# RHTO_00116 (Mitochondrial large subunit ribosomal protein L23) in Rhodotorula toruloides [M7XZD9]

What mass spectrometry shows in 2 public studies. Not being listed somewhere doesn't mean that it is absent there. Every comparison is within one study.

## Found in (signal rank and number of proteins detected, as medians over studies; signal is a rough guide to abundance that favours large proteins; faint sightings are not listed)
• cultured cells | rank 1300 of 3000 (2 studies, 1200 to 1300)

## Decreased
• 120 h stationary phase vs 48 h exponential phase — Rhodotorula toruloides cells grown on xylose in batch bioreactors — 1.9-fold (n=3)
• 168 h late stationary phase vs 48 h exponential phase — Rhodotorula toruloides cells grown on xylose in batch bioreactors — 1.6-fold (n=3)